## Vitis vinifera VIT_13s0074g00770, HMA domain-containing protein

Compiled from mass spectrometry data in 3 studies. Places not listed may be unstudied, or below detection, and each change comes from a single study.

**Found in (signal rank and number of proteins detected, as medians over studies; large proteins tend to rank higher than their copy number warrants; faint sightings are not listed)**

• leaf petiole [#56 of 3900 (1 study)]
• leaf petiole (Vitis vinifera with Grapevine red blotch virus) [#110 of 4000 (1 study)]
• berry mesocarp [#160 of 1400 (1 study)]
• young leaf [#350 of 2400 (1 study)]
• young leaf (Vitis vinifera with Grapevine red blotch virus) [#360 of 2400 (1 study)]
• leaf (Vitis vinifera with Grapevine red blotch virus) [#400 of 3000 (1 study)]
• leaf [#430 of 2900 (1 study)]
• berry skin (Vitis vinifera with Vitis labrusca) [#240 of 820 (1 study)]
• berry skin (Vitis vinifera with Vitis berlandieri with Vitis riparia) [#280 of 1000 (1 study)]
• berry skin [#480 of 1000 (1 study)]

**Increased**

• berry mesocarp of Niagara Rosada grapevine; veraison vs pre-veraison: 3.4x (n=3)
• berry mesocarp of Niagara Rosada grapevine; post-veraison vs pre-veraison: 3.3x (n=3)

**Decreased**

• leaf petioles of field-grown Gamay grapevines; Grapevine red blotch virus infection vs non-infected: 1.7x (n=3)